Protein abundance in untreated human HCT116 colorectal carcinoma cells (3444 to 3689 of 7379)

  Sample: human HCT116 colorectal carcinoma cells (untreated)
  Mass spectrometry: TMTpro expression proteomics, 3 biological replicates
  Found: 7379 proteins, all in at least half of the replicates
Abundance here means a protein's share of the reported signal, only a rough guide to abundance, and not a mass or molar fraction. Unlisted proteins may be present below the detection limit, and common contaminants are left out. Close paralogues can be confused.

3444. SLC27A4, Long-chain fatty acid transport protein 4 [14 ppm]
3445. MRPL17, Large ribosomal subunit protein bL17m [14 ppm]
3446. PAM, Peptidyl-glycine alpha-amidating monooxygenase [14 ppm]
3447. GSTZ1, Maleylacetoacetate isomerase [14 ppm]
3448. PDCD2L, Programmed cell death protein 2-like [14 ppm]
3449. HINT3, Adenosine 5'-monophosphoramidase HINT3 [14 ppm]
3450. B4GALT1, Beta-1,4-galactosyltransferase 1 [14 ppm]
3451. DOCK5, Dedicator of cytokinesis protein 5 [14 ppm]
3452. PTPN2, Tyrosine-protein phosphatase non-receptor type 2 [14 ppm]
3453. IL27RA, Interleukin-27 receptor subunit alpha [14 ppm]
3454. NUDT9, ADP-ribose pyrophosphatase, mitochondrial [14 ppm]
3455. POLA1, DNA polymerase alpha catalytic subunit [14 ppm]
3456. RAB6B, Ras-related protein Rab-6B [14 ppm]
3457. VKORC1, Vitamin K epoxide reductase complex subunit 1 [14 ppm]
3458. SFT2D2, Vesicle transport protein SFT2B [14 ppm]
3459. CYBC1, Cytochrome b-245 chaperone 1 [14 ppm]
3460. KIF11, Kinesin-like protein KIF11 [14 ppm]
3461. SLC5A6, Sodium-dependent multivitamin transporter [14 ppm]
3462. MRPS2, Small ribosomal subunit protein uS2m [14 ppm]
3463. TRAPPC4, Trafficking protein particle complex subunit 4 [14 ppm]
3464. MED17, Mediator of RNA polymerase II transcription subunit 17 [14 ppm]
3465. CCDC174, Coiled-coil domain-containing protein 174 [14 ppm]
3466. EOGT, EGF domain-specific O-linked N-acetylglucosamine transferase [14 ppm]
3467. SMG1, Serine/threonine-protein kinase SMG1 [14 ppm]
3468. GFM2, Ribosome-releasing factor 2, mitochondrial [14 ppm]
3469. PHC2, Polyhomeotic-like protein 2 [14 ppm]
3470. CHEK2, Serine/threonine-protein kinase Chk2 [14 ppm]
3471. JMJD6, Bifunctional arginine demethylase and lysyl-hydroxylase JMJD6 [14 ppm]
3472. KIF23, Kinesin-like protein KIF23 [14 ppm]
3473. GATAD2A, Transcriptional repressor p66-alpha [14 ppm]
3474. ENSA, Alpha-endosulfine [14 ppm]
3475. CIB1, Calcium and integrin-binding protein 1 [14 ppm]
3476. FNBP1, Formin-binding protein 1 [14 ppm]
3477. MRPS26, Small ribosomal subunit protein mS26 [14 ppm]
3478. GALNT1, Polypeptide N-acetylgalactosaminyltransferase 1 [14 ppm]
3479. HERC4, Probable E3 ubiquitin-protein ligase HERC4 [14 ppm]
3480. MRPL55, Large ribosomal subunit protein mL55 [14 ppm]
3481. MAPK13, Mitogen-activated protein kinase 13 [14 ppm]
3482. MLLT1, Protein ENL [14 ppm]
3483. IBTK, Inhibitor of Bruton tyrosine kinase [14 ppm]
3484. SERPINE2, Glia-derived nexin [14 ppm]
3485. ANKRD54, Ankyrin repeat domain-containing protein 54 [14 ppm]
3486. ADPGK, ADP-dependent glucokinase [14 ppm]
3487. TSC22D2, TSC22 domain family protein 2 [14 ppm]
3488. SPRYD4, SPRY domain-containing protein 4 [14 ppm]
3489. MRPS10, Small ribosomal subunit protein uS10m [14 ppm]
3490. ATN1, Atrophin-1 [14 ppm]
3491. LMAN2L, VIP36-like protein [14 ppm]
3492. CDC37L1, Hsp90 co-chaperone Cdc37-like 1 [14 ppm]
3493. METTL1, tRNA (guanine-N(7)-)-methyltransferase [14 ppm]
3494. ZMYM4, Zinc finger MYM-type protein 4 [14 ppm]
3495. SDE2, Splicing regulator SDE2 [14 ppm]
3496. POLD2, DNA polymerase delta subunit 2 [14 ppm]
3497. NOL8, Nucleolar protein 8 [14 ppm]
3498. H3C1, Histone H3.1 [14 ppm]
3499. KHDC4, KH homology domain-containing protein 4 [14 ppm]
3500. PIGT, GPI-anchor transamidase component PIGT [14 ppm]
3501. CD2BP2, CD2 antigen cytoplasmic tail-binding protein 2 [14 ppm]
3502. HDHD3, Haloacid dehalogenase-like hydrolase domain-containing protein 3 [14 ppm]
3503. TIPIN, TIMELESS-interacting protein [14 ppm]
3504. CMTR1, Cap-specific mRNA (nucleoside-2'-O-)-methyltransferase 1 [14 ppm]
3505. MAGED2, Melanoma-associated antigen D2 [14 ppm]
3506. RSF1, Remodeling and spacing factor 1 [14 ppm]
3507. NELFA, Negative elongation factor A [14 ppm]
3508. CTNNBL1, Beta-catenin-like protein 1 [14 ppm]
3509. ASCC2, Activating signal cointegrator 1 complex subunit 2 [14 ppm]
3510. DLGAP5, Disks large-associated protein 5 [14 ppm]
3511. PRPF38A, Pre-mRNA-splicing factor 38A [14 ppm]
3512. MRPL19, Large ribosomal subunit protein bL19m [14 ppm]
3513. SDAD1, Protein SDA1 homolog [14 ppm]
3514. NSMCE2, E3 SUMO-protein ligase NSE2 [14 ppm]
3515. DFFB, DNA fragmentation factor subunit beta [14 ppm]
3516. DDHD2, Triacylglycerol hydrolase DDHD2 [14 ppm]
3517. GCA, Grancalcin [14 ppm]
3518. PI4KB, Phosphatidylinositol 4-kinase beta [14 ppm]
3519. DPYSL5, Dihydropyrimidinase-related protein 5 [14 ppm]
3520. PCYOX1L, Prenylcysteine oxidase 1-like [14 ppm]
3521. PRORP, Mitochondrial ribonuclease P catalytic subunit [14 ppm]
3522. SERPINB8, Serpin B8 [14 ppm]
3523. LIG3, DNA ligase 3 [14 ppm]
3524. CPS1, Carbamoyl-phosphate synthase [ammonia], mitochondrial [14 ppm]
3525. ARL2BP, ADP-ribosylation factor-like protein 2-binding protein [13 ppm]
3526. GTF2E2, Transcription initiation factor IIE subunit beta [13 ppm]
3527. GDPD1, Lysophospholipase D GDPD1 [13 ppm]
3528. GOSR2, Golgi SNAP receptor complex member 2 [13 ppm]
3529. MTARC2, Mitochondrial amidoxime reducing component 2 [13 ppm]
3530. TBL2, Transducin beta-like protein 2 [13 ppm]
3531. IRS1, Insulin receptor substrate 1 [13 ppm]
3532. MED1, Mediator of RNA polymerase II transcription subunit 1 [13 ppm]
3533. PML, Protein PML [13 ppm]
3534. VANGL1, Vang-like protein 1 [13 ppm]
3535. RETREG3, Reticulophagy regulator 3 [13 ppm]
3536. DLG3, Disks large homolog 3 [13 ppm]
3537. MPHOSPH6, M-phase phosphoprotein 6 [13 ppm]
3538. B3GAT3, Galactosylgalactosylxylosylprotein 3-beta-glucuronosyltransferase 3 [13 ppm]
3539. YEATS4, YEATS domain-containing protein 4 [13 ppm]
3540. RPS19BP1, Active regulator of SIRT1 [13 ppm]
3541. FLOT2, Flotillin-2 [13 ppm]
3542. BUD23, 18S rRNA (guanine-N(7))-methyltransferase [13 ppm]
3543. VIRMA, Protein virilizer homolog [13 ppm]
3544. DDX19B, ATP-dependent RNA helicase DDX19B [13 ppm]
3545. CEP55, Centrosomal protein of 55 kDa [13 ppm]
3546. ALG1, Chitobiosyldiphosphodolichol beta-mannosyltransferase [13 ppm]
3547. DGKD, Diacylglycerol kinase delta [13 ppm]
3548. ATF1, Cyclic AMP-dependent transcription factor ATF-1 [13 ppm]
3549. CHCHD10, Coiled-coil-helix-coiled-coil-helix domain-containing protein 10, mitochondrial [13 ppm]
3550. WDR74, WD repeat-containing protein 74 [13 ppm]
3551. AKR1C3, Aldo-keto reductase family 1 member C3 [13 ppm]
3552. CHAMP1, Chromosome alignment-maintaining phosphoprotein 1 [13 ppm]
3553. ANAPC1, Anaphase-promoting complex subunit 1 [13 ppm]
3554. ZC3H11A, Zinc finger CCCH domain-containing protein 11A [13 ppm]
3555. FDFT1, Squalene synthase [13 ppm]
3556. VPS53, Vacuolar protein sorting-associated protein 53 homolog [13 ppm]
3557. NAF1, H/ACA ribonucleoprotein complex non-core subunit NAF1 [13 ppm]
3558. LAMB3, Laminin subunit beta-3 [13 ppm]
3559. UBE2L5, Ubiquitin-conjugating enzyme E2 L5 [13 ppm]
3560. GABPB1, GA-binding protein subunit beta-1 [13 ppm]
3561. GBA1, Lysosomal acid glucosylceramidase [13 ppm]
3562. WDR55, WD repeat-containing protein 55 [13 ppm]
3563. CCDC167, Coiled-coil domain-containing protein 167 [13 ppm]
3564. GTPBP1, GTP-binding protein 1 [13 ppm]
3565. IRGQ, Immunity-related GTPase family Q protein [13 ppm]
3566. CHUK, Inhibitor of nuclear factor kappa-B kinase subunit alpha [13 ppm]
3567. TUBG1, Tubulin gamma-1 chain [13 ppm]
3568. SMTN, Smoothelin [13 ppm]
3569. ERCC2, General transcription and DNA repair factor IIH helicase subunit XPD [13 ppm]
3570. RBPJ, Recombining binding protein suppressor of hairless [13 ppm]
3571. PBRM1, Protein polybromo-1 [13 ppm]
3572. RSRC1, Serine/Arginine-related protein 53 [13 ppm]
3573. PIK3R2, Phosphatidylinositol 3-kinase regulatory subunit beta [13 ppm]
3574. PC, Pyruvate carboxylase, mitochondrial [13 ppm]
3575. HOOK3, Protein Hook homolog 3 [13 ppm]
3576. LSS, Lanosterol synthase [13 ppm]
3577. ECSIT, Evolutionarily conserved signaling intermediate in Toll pathway, mitochondrial [13 ppm]
3578. PTPRK, Receptor-type tyrosine-protein phosphatase kappa [13 ppm]
3579. PKN2, Serine/threonine-protein kinase N2 [13 ppm]
3580. SPEN, Msx2-interacting protein [13 ppm]
3581. DERL1, Derlin-1 [13 ppm]
3582. ANTXR1, Anthrax toxin receptor 1 [13 ppm]
3583. PARP2, Poly [ADP-ribose] polymerase 2 [13 ppm]
3584. ZNF280C, Zinc finger protein 280C [13 ppm]
3585. PDXDC1, Pyridoxal-dependent decarboxylase domain-containing protein 1 [13 ppm]
3586. YIPF5, Protein YIPF5 [13 ppm]
3587. RPRD2, Regulation of nuclear pre-mRNA domain-containing protein 2 [13 ppm]
3588. ABHD12, Lysophosphatidylserine lipase ABHD12 [13 ppm]
3589. PROM1, Prominin-1 [13 ppm]
3590. TCEAL4, Transcription elongation factor A protein-like 4 [13 ppm]
3591. ZMIZ1, Zinc finger MIZ domain-containing protein 1 [13 ppm]
3592. RMND5A, E3 ubiquitin-protein transferase RMND5A [13 ppm]
3593. CHRAC1, Chromatin accessibility complex protein 1 [13 ppm]
3594. YIPF6, Protein YIPF6 [13 ppm]
3595. SPG21, Maspardin [13 ppm]
3596. KNSTRN, Small kinetochore-associated protein [13 ppm]
3597. GCAT, 2-amino-3-ketobutyrate coenzyme A ligase, mitochondrial [13 ppm]
3598. NECTIN3, Nectin-3 [13 ppm]
3599. TUBGCP2, Gamma-tubulin complex component 2 [13 ppm]
3600. PURA, Transcriptional activator protein Pur-alpha [13 ppm]
3601. NOP10, H/ACA ribonucleoprotein complex subunit 3 [13 ppm]
3602. SPCS1, Signal peptidase complex subunit 1 [13 ppm]
3603. AUH, Methylglutaconyl-CoA hydratase, mitochondrial [13 ppm]
3604. TMEM245, Transmembrane protein 245 [13 ppm]
3605. PNPLA6, Patatin-like phospholipase domain-containing protein 6 [13 ppm]
3606. ALAD, Delta-aminolevulinic acid dehydratase [13 ppm]
3607. PHLDA2, Pleckstrin homology-like domain family A member 2 [13 ppm]
3608. TFIP11, Tuftelin-interacting protein 11 [13 ppm]
3609. TRMT10A, tRNA methyltransferase 10 homolog A [13 ppm]
3610. NOPCHAP1, NOP protein chaperone 1 [13 ppm]
3611. YIPF4, Protein YIPF4 [13 ppm]
3612. MRPS18B, Small ribosomal subunit protein mS40 [13 ppm]
3613. FMR1, Fragile X messenger ribonucleoprotein 1 [13 ppm]
3614. CAMK1, Calcium/calmodulin-dependent protein kinase type 1 [13 ppm]
3615. SQLE, Squalene monooxygenase [13 ppm]
3616. UBE3C, Ubiquitin-protein ligase E3C [13 ppm]
3617. USP24, Ubiquitin carboxyl-terminal hydrolase 24 [13 ppm]
3618. PTS, 6-pyruvoyl tetrahydrobiopterin synthase [13 ppm]
3619. SNX12, Sorting nexin-12 [13 ppm]
3620. POTEI, POTE ankyrin domain family member I [13 ppm]
3621. FYCO1, FYVE and coiled-coil domain-containing protein 1 [12 ppm]
3622. STK4, Serine/threonine-protein kinase 4 [12 ppm]
3623. CROCC, Rootletin [12 ppm]
3624. GLB1, Beta-galactosidase [12 ppm]
3625. NRBF2, Nuclear receptor-binding factor 2 [12 ppm]
3626. TRMT2A, tRNA (uracil-5-)-methyltransferase homolog A [12 ppm]
3627. MRPL14, Large ribosomal subunit protein uL14m [12 ppm]
3628. SNIP1, Smad nuclear-interacting protein 1 [12 ppm]
3629. RABGAP1L, Rab GTPase-activating protein 1-like [12 ppm]
3630. PANK2, Pantothenate kinase 2, mitochondrial [12 ppm]
3631. JMY, Junction-mediating and -regulatory protein [12 ppm]
3632. GNE, Bifunctional UDP-N-acetylglucosamine 2-epimerase/N-acetylmannosamine kinase [12 ppm]
3633. ATF2, Cyclic AMP-dependent transcription factor ATF-2 [12 ppm]
3634. DHX37, Probable ATP-dependent RNA helicase DHX37 [12 ppm]
3635. ACP2, Lysosomal acid phosphatase [12 ppm]
3636. WIPF2, WAS/WASL-interacting protein family member 2 [12 ppm]
3637. MRPL24, Large ribosomal subunit protein uL24m [12 ppm]
3638. MOCS2, Molybdopterin synthase sulfur carrier subunit [12 ppm]
3639. TLK2, Serine/threonine-protein kinase tousled-like 2 [12 ppm]
3640. AHCYL2, Adenosylhomocysteinase 3 [12 ppm]
3641. ATAD1, Outer mitochondrial transmembrane helix translocase [12 ppm]
3642. VPS26B, Vacuolar protein sorting-associated protein 26B [12 ppm]
3643. ARMC8, Armadillo repeat-containing protein 8 [12 ppm]
3644. WNT16, Protein Wnt-16 [12 ppm]
3645. RER1, Protein RER1 [12 ppm]
3646. DAGLB, Diacylglycerol lipase-beta [12 ppm]
3647. FAR1, Fatty acyl-CoA reductase 1 [12 ppm]
3648. BLTP3B, Bridge-like lipid transfer protein family member 3B [12 ppm]
3649. KAT7, Histone acetyltransferase KAT7 [12 ppm]
3650. NOM1, Nucleolar MIF4G domain-containing protein 1 [12 ppm]
3651. TRIM47, E3 ubiquitin-protein ligase TRIM47 [12 ppm]
3652. XRCC1, DNA repair protein XRCC1 [12 ppm]
3653. IGFBP2, Insulin-like growth factor-binding protein 2 [12 ppm]
3654. STAMBP, STAM-binding protein [12 ppm]
3655. C2CD5, C2 domain-containing protein 5 [12 ppm]
3656. PRKCI, Protein kinase C iota type [12 ppm]
3657. MAVS, Mitochondrial antiviral-signaling protein [12 ppm]
3658. SRGAP2, SLIT-ROBO Rho GTPase-activating protein 2 [12 ppm]
3659. NDUFB1, NADH dehydrogenase [ubiquinone] 1 beta subcomplex subunit 1 [12 ppm]
3660. PHF6, PHD finger protein 6 [12 ppm]
3661. MYO1D, Unconventional myosin-Id [12 ppm]
3662. SLMAP, Sarcolemmal membrane-associated protein [12 ppm]
3663. ABI2, Abl interactor 2 [12 ppm]
3664. VPS4A, Vacuolar protein sorting-associated protein 4A [12 ppm]
3665. MID1, E3 ubiquitin-protein ligase Midline-1 [12 ppm]
3666. TSEN15, tRNA-splicing endonuclease subunit Sen15 [12 ppm]
3667. PUS1, Pseudouridylate synthase 1 homolog [12 ppm]
3668. CDK5, Cyclin-dependent kinase 5 [12 ppm]
3669. SPECC1, Cytospin-B [12 ppm]
3670. UFSP2, Ufm1-specific protease 2 [12 ppm]
3671. MBLAC2, Acyl-coenzyme A thioesterase MBLAC2 [12 ppm]
3672. ATRX, Transcriptional regulator ATRX [12 ppm]
3673. STEEP1, STING ER exit protein [12 ppm]
3674. NGDN, Neuroguidin [12 ppm]
3675. BIN3, Bridging integrator 3 [12 ppm]
3676. RAB22A, Ras-related protein Rab-22A [12 ppm]
3677. PPM1A, Protein phosphatase 1A [12 ppm]
3678. AP1M2, AP-1 complex subunit mu-2 [12 ppm]
3679. CCDC59, Thyroid transcription factor 1-associated protein 26 [12 ppm]
3680. DCAF6, DDB1- and CUL4-associated factor 6 [12 ppm]
3681. CHD1, Chromodomain-helicase-DNA-binding protein 1 [12 ppm]
3682. AAK1, AP2-associated protein kinase 1 [12 ppm]
3683. ZC3HC1, Zinc finger C3HC-type protein 1 [12 ppm]
3684. IREB2, Iron-responsive element-binding protein 2 [12 ppm]
3685. MSMO1, Methylsterol monooxygenase 1 [12 ppm]
3686. CLPTM1L, Lipid scramblase CLPTM1L [12 ppm]
3687. H6PD, GDH/6PGL endoplasmic bifunctional protein [12 ppm]
3688. QRICH1, Transcriptional regulator QRICH1 [12 ppm]
3689. SLC37A4, Glucose-6-phosphate exchanger SLC37A4 [12 ppm]